pnp, Polyribonucleotide nucleotidyltransferase, Streptomyces coelicolor

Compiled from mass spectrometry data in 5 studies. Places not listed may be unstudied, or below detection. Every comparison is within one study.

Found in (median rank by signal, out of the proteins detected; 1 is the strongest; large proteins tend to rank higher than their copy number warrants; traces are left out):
- cultured cells — #60 of 1900 (4 studies, 28 to 92)

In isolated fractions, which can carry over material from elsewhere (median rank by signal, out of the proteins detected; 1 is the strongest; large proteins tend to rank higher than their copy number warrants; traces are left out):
- cultured cells, 70S ribosome fraction — #40 of 390 (1 study)

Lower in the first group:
- wblC deletion vs wild type, both treated with tetracycline, in 70S ribosome fractions from Streptomyces coelicolor A3(2) wblC deletion mutant cells vs 70S ribosome fractions from wild-type Streptomyces coelicolor A3(2) cells: 2× (n=4)